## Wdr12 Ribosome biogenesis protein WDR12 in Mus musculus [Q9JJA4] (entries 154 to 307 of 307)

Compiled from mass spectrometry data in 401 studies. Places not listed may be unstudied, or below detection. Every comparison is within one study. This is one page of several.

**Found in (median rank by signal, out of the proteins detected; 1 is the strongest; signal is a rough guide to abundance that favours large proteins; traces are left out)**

- bone marrow inflammatory monocytes: no. 2900 of 6700 (1 study)
- cortical neurons: no. 2600 of 5500 (5 studies, 2200 to 3600)
- kidney: no. 2900 of 6800 (3 studies, 1800 to 4400)
- pancreatic epithelial cells: no. 2600 of 5400 (1 study)
- colon epithelial cells: no. 3000 of 6800 (3 studies, 910 to 4000)
- retina: no. 2900 of 6100 (5 studies, 2400 to 3200)
- KP-1 cells: no. 2200 of 3600 (1 study)
- hepatocytes: no. 3000 of 6600 (3 studies, 1300 to 3600)
- cortical cultures (Mus musculus with Human alphaherpesvirus 1): no. 2400 of 4100 (1 study)
- reprogrammed hepatocytes: no. 2300 of 3800 (1 study)
- calvarial osteoblasts: no. 2600 of 4800 (1 study)
- gastric epithelial cells: no. 2500 of 4400 (1 study)
- osteoclasts: no. 2200 of 3400 (1 study)
- forebrain: no. 3300 of 7600 (1 study)
- KPK cells: no. 2300 of 3700 (1 study)
- visceral adipose tissue: no. 3000 of 6400 (2 studies, 1700 to 4400)
- astrocytes: no. 3200 of 6800 (2 studies, 3100 to 3200)
- small intestine epithelium: no. 2500 of 4200 (2 studies, 2100 to 2900)
- soleus muscle: no. 2700 of 4900 (2 studies, 2200 to 3200)
- cortical astrocytes: no. 3100 of 6500 (1 study)
- lung tumor: no. 2900 of 5500 (1 study)
- pancreatic islets: no. 3300 of 7200 (4 studies, 2500 to 4100)
- muscle: no. 2400 of 3500 (1 study)
- Hoxb8-derived neutrophils: no. 2500 of 3900 (1 study)
- pancreas: no. 3500 of 7400 (2 studies, 2600 to 4400)
- alveolar macrophages: no. 2600 of 4000 (1 study)
- subcutaneous adipose tissue: no. 3300 of 6200 (2 studies, 2100 to 4400)
- lung: no. 3400 of 6600 (8 studies, middle half 2800 to 4000)
- full-grown oocytes: no. 2700 of 4200 (1 study)
- heart: no. 3200 of 5900 (5 studies, 1500 to 4700)
- cortical cultures: no. 2800 of 4200 (1 study)
- cerebral cortex: no. 3500 of 6700 (2 studies, 2600 to 4400)
- kidney glomerulus: no. 4100 of 8800 (1 study)
- colon: no. 4000 of 8200 (4 studies, 2100 to 5000)
- liver sinusoidal endothelial cells: no. 3600 of 6500 (1 study)
- intestine: no. 3300 of 5300 (2 studies, 1700 to 4900)
- neural retina: no. 3600 of 6200 (2 studies, 3100 to 4000)
- MH22a cells: no. 3600 of 6300 (1 study)
- Paneth cells: no. 3100 of 4600 (1 study)
- peritoneal exudate cells: no. 3200 of 4700 (1 study)
- brown adipose tissue: no. 4100 of 7900 (1 study)
- primary neurons: no. 4400 of 9200 (1 study)
- femur: no. 3700 of 6200 (1 study)
- cerebellum: no. 3900 of 6800 (2 studies, 3800 to 3900)
- liver: no. 3800 of 6400 (23 studies, middle half 3000 to 4300)
- peritoneal mast cells: no. 3200 of 4700 (1 study)
- glomeruli: no. 4700 of 9700 (1 study)
- brain: no. 4100 of 7600 (8 studies, middle half 3000 to 5000)
- thoracic aorta: no. 4200 of 7900 (1 study)
- kidney tubules: no. 3800 of 6600 (1 study)
- stomach: no. 4200 of 7700 (3 studies, 2100 to 4900)
- thalamus: no. 4500 of 8800 (1 study)
- gonadal white adipocytes: no. 4300 of 7600 (1 study)
- dorsal root ganglion: no. 4600 of 8800 (2 studies, 4000 to 5300)
- forearm bone: no. 4000 of 6400 (1 study)
- skeletal muscle: no. 4000 of 6500 (3 studies, 1000 to 4400)
- hippocampus: no. 4300 of 7300 (7 studies, 3500 to 5300)
- pelvis: no. 4000 of 6100 (1 study)
- prefrontal cortex: no. 4100 of 6400 (1 study)
- hippocampal neurons: no. 4600 of 7300 (2 studies, 3600 to 5500)
- diaphragm: no. 4200 of 6100 (1 study)
- hypothalamus: no. 4600 of 7100 (2 studies, 4400 to 4700)
- striatum: no. 4800 of 7700 (2 studies, 4200 to 5300)
- mast cells: no. 4400 of 6600 (1 study)
- adipose tissue: no. 4500 of 6500 (1 study)

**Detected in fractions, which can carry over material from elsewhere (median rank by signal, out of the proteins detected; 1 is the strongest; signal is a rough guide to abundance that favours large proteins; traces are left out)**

- embryonic stem cells, mitotic chromosomes: no. 250 of 3100 (1 study)
- embryonic stem cells, nucleus: no. 330 of 4900 (2 studies, 240 to 420)
- pluripotent stem cells, chromatin: no. 400 of 5600 (1 study)
- embryonic stem cells, chromatin: no. 420 of 3900 (4 studies, 250 to 570)
- stem cells, chromatin: no. 550 of 4600 (1 study)
- liver, nucleus: no. 450 of 2800 (1 study)
- early differentiated embryonic stem cells, chromatin: no. 570 of 4200 (1 study)
- epiblast stem cells, chromatin: no. 680 of 4000 (1 study)
- leptotene/zygotene spermatocytes, chromatin: no. 460 of 1700 (1 study)
- embryonic stem cells, cytosol: no. 690 of 3300 (1 study)
- mesothelial cells, cytosol: no. 800 of 4200 (1 study)
- brain, nucleus: no. 740 of 3100 (1 study)
- brain, pericentric heterochromatin: no. 750 of 2800 (1 study)
- C2C12 cells, nucleus: no. 1200 of 5800 (1 study)
- mesothelial cells, membranes: no. 1200 of 6000 (1 study)
- T-cell blasts, exosomes: no. 1000 of 3500 (1 study)
- lung, extracellular vesicles: no. 1000 of 3600 (1 study)
- bone marrow, cytoplasm: no. 1700 of 7300 (1 study)
- bone marrow, membranes: no. 2200 of 8900 (1 study)
- small intestinal epithelial cells, membranes: no. 1900 of 6400 (1 study)
- C2C12 cells, cytoplasm: no. 2000 of 6900 (1 study)
- cerebral cortex, cytosol: no. 2300 of 8200 (1 study)

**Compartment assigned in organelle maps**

- nucleus, non-chromatin: E14TG2a cells

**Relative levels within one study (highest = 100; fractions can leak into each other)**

- thymus 100, spleen 34
- BV-2 cells 100, microglia 37, cultured microglia 14
- subcutaneous white adipose tissue 100, gonadal adipose tissue 83, skeletal muscle 70, bone marrow 69, down to brain 26
- paw skin 100, dorsal root ganglion 37, dorsal spinal cord 29
- fractions of neural stem cells: cytosol 100, whole 57, nucleus 36
- fractions of 4T1 cells: small extracellular vesicles 100, large extracellular vesicles 80, 2800 g pellet 75, blebbisomes 56, down to motile vesicles 42

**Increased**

- primary B cells from mouse lymph nodes, activated in culture; LPS + IL-4 stimulation vs naive: 3x (n=3)
- primary B cells from mouse lymph nodes; activated vs naive: 3.4x (n=3)
- CD19+ B cells sorted from lymph nodes of adult C57BL/6 mice; LPS and IL-4 (24 h) vs naive: 2.5x (n=3)
- B cells purified from lymph nodes of adult C57BL/6 mice; anti-IgM (40 h) vs naive: 2.2x (n=3)
- B cells purified from lymph nodes of adult C57BL/6 mice; anti-IgM + anti-CD40 (40 h) vs naive: 2.4x (n=3)
- B cells purified from lymph nodes of adult C57BL/6 mice; anti-IgM + anti-CD40 + IL-4 (40 h) vs naive: 2.2x (n=3)
- B cells purified from lymph nodes of adult C57BL/6 mice; anti-IgM + IL-4 (40 h) vs naive: 1.9x (n=3)
- blastocysts from C57BL/6J female x PWK/PhJ male mice, cultured in vitro from 8-cell embryos vs full-grown oocytes of C57BL/6J female mice; blastocyst vs full-grown oocyte: quantified only in Blastocyst (n=2)
- flow-sorted bone marrow neutrophils of adult mice; Candida albicans infection (5 days) vs PBS injection: quantified only in C. albicans infected (n=3)
- sorted CD45-intermediate B220-intermediate IgM-negative pro- and pre-B cell precursors from bone marrow of mice; leukemia with heterozygous mutant IL7R vs control pro/pre-B cells: 2x (n=3)
- sorted CD45-intermediate B220-intermediate IgM-negative pro- and pre-B cell precursors from bone marrow of mice; leukemia with homozygous mutant IL7R vs control pro/pre-B cells: 1.9x (n=3)
- CD8+ T cells from wild-type mice; CD3/CD28 stimulation for 48 h vs not stimulated, Foxk1 knockout: 1.8x (n=4)
- EpCAM+ colonic epithelial cells sorted from distal colon of C57BL/6 mice; wild-type C. rodentium-attached cells (6 dpi) vs uninfected: 1.7x (n=3)
- EpCAM+ colonic epithelial cells sorted from distal colon of C57BL/6 mice; CRM12 C. rodentium-attached cells (6 dpi) vs uninfected: 1.8x (n=3)
- mouse embryonic fibroblasts and early iPSC colonies during reprogramming with Yamanaka factors; CYLD-deficient vs wild-type, day 4 of reprogramming: 1.6x (n=3)
- mouse embryonic fibroblasts and early iPSC colonies during reprogramming with Yamanaka factors; day 3 vs day 0 of reprogramming, wild-type: 1.6x (n=3)
- mouse embryonic fibroblasts and early iPSC colonies during reprogramming with Yamanaka factors; day 3 vs day 0 of reprogramming, CYLD-deficient: 1.8x (n=3)
- mouse embryonic stem cells (E14TG2a) differentiated towards epiblast-like cells; 72 h of epiblast-like cell induction vs untreated: 1.5x (n=4)
- mouse E14Tg2a embryonic stem cells; epiblast-like stem cells (72 h) vs 2iL ground state: 1.5x (n=3)
- heart tissue of mice; heterozygous Chchd10 mutant knock-in vs wild type: 1.5x (n=4)
- hippocampus of mice; Nrf2 knockout vs wild type: 1.5x (n=6)
- intestinal epithelial cells isolated from the colon of mice; wild-type Citrobacter rodentium infection vs uninfected: 1.8x (n=2)
- kidney of male mice; ischemia-reperfusion injury vs sham, both on control diet: 1.7x (n=3)
- kidney of male mice; ischemia-reperfusion injury vs sham, both on methionine-deprived diet: 1.5x (n=3)
- Slc33a1 knockout KPK mouse lung cancer cells; Slc33a1 knockout with empty vector vs Slc33a1 cDNA add-back: 1.7x (n=3)
- mouse MBEC4 brain microvascular endothelial cells; low arginine vs normal arginine medium, both with DMSO: 1.6x (n=3)
- matrix vesicles isolated from extracellular matrix of MC3T3-E1 mouse osteoblast cultures; day 21 vs day 7 of osteogenic differentiation: 1.4x (n=3)
- allograft tumors of mouse melanoma cells grown in C57BL/6 mice; Ndufs4 knockout vs non-targeting control: 1.3x (n=4)
- oocyte-like cells (mini-oocytes) induced in culture from mouse embryonic stem cells vs fully grown oocytes collected from ovaries of mice; 4F mini-oocytes (day 21) vs in vivo fully grown oocytes: 1.5x (n=3)
- oocyte-like cells (mini-oocytes) induced in culture from mouse embryonic stem cells vs fully grown oocytes collected from ovaries of mice; 8F mini-oocytes (day 21) vs in vivo fully grown oocytes: 2.3x (n=3)
- naive CD4+ T cells purified from spleens of mice; 24 h activation with anti-CD3/CD28 vs resting, young mice: 1.6x (n=3)

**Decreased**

- cytoplasmic fraction of bone marrow cells from INR leukemic mice co-cultured with bone marrow endothelial cells; Compound 27 Elovl1 inhibitor (5 days) vs vehicle: 1.5x (n=3)
- EpCAM+ colonic epithelial cells sorted from distal colon of C57BL/6 mice; C. rodentium-attached vs non-attached cells, wild-type infection at 6 dpi: 2x (n=3)
- EpCAM+ colonic epithelial cells sorted from distal colon of C57BL/6 mice; C. rodentium-attached vs non-attached cells, CRM12 infection at 6 dpi: 1.4x (n=3)
- neutrophils differentiated from mouse Hoxb8 cells for 4 days vs mouse Hoxb8 cell-derived progenitors, before differentiation; day 4 neutrophils vs day 0 progenitors, control cells: 6.8x (n=3)
- mini-gut organoids grown from mouse Lgr5+ intestinal stem cells in Matrigel; differentiated enterocyte-like state (Wnt inhibition with IWP-2) vs crypt-like state (Wnt stimulation with CHIR99021): 1.9x (n=3)
- mini-gut organoids grown in Matrigel from mouse Lgr5+ intestinal stem cells; differentiated (Wnt inhibition, IWP-2) vs crypt-like (Wnt stimulation, CHIR99021): 1.9x (n=3)
- kidney of C57BL/6J mice; 4 weeks vs 1 week of age: 1.8x (n=10)
- macrophages differentiated in culture from mouse Hoxb8 progenitors with M-CSF; poly(I:C) (10 µg/ml, 24 h) vs untrained: 1.8x (n=4)
- oocytes isolated from mouse ovaries; postnatal day 21 vs day 15: quantified only in P15 (n=6)
- spleen of C57BL/6J mice; 4 weeks vs 1 week of age: 1.7x (n=10)
- testis of 11-month-old male mice; human aromatase overexpression (AROM+) vs wild type: 1.7x (n=3)

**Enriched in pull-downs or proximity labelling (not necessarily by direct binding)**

- anti-FLAG pull-downs from crosslinked chromatin of mouse embryonic stem cells; wild-type Morc3-3xFLAG rescue pull-down vs untagged control pull-down: quantified only in Morc3 wt rescue (n=3)
- anti-TET1 ChIP-MS pull-downs from mouse embryonic stem cells grown in serum plus LIF; TET1 pull-down from wild-type cells vs Tet1 knockout cells: quantified only in wild type (n=3)
- anti-FLAG pull-downs from culture supernatant of mouse SIM-A9 microglial cells with doxycycline-induced HMGB1 expression; p3xFlag-HMGB1 pull-down vs non-tagged HMGB1 control, both LPS-treated: 2.6x (n=3)

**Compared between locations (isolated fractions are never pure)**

- extracellular vesicles from mouse 4T1 breast cancer cells; MoVes vs small EVs: 2.1x lower (n=3)
- extracellular vesicles from mouse 4T1 breast cancer cells; MoVes vs large EVs: 2.2x lower (n=3)
- Mus musculus bone marrow monocytes; CD11b-high vs CD11b-low precursors, both from control mice: 1.5x lower (n=4)
- Mus musculus nuclear extract; kidney vs liver, ZT4: 2x lower (n=3)
- Mus musculus nuclear extract; kidney vs liver, ZT7: 2.2x lower (n=3)
- Mus musculus; Lgr5-high cells vs Lgr5-low cells: 1.5x higher (n=12)
- Mus musculus nuclear extract; lung vs liver, ZT7: 3.4x lower (n=3)
- mouse neural stem cells; nucleus vs whole cell input: 1.5x lower (n=4)
- mouse neural stem cells; nucleus vs cytosol: 2.8x lower (n=4)
- Mus musculus; pDC vs cDC1: 1.6x lower (n=4)
- Mus musculus; pDC vs cDC2: 1.7x lower (n=4)
- Mus musculus T-cell blasts; TIS vs parental cell lysate: 11x lower (n=3)
- Mus musculus T-cell blasts; exosomes vs parental cell lysate: 16x lower (n=3)
- Mus musculus T-cell blasts; TIS vs parental cell lysate: 12x lower (n=3)
- Mus musculus; thymus vs spleen: 2.5x higher (n=3)